## Flavobacterium johnsoniae Fjoh_1068 – CBS domain containing protein

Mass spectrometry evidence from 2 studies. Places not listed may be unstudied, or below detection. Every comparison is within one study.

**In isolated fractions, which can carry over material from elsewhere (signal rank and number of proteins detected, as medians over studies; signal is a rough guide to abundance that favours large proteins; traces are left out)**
- cultured cells, outer membrane  #140 of 1800 (1 study)
- cultured cells, soluble fraction  #300 of 2400 (1 study)
- cultured cells, membranes  #500 of 1800 (1 study)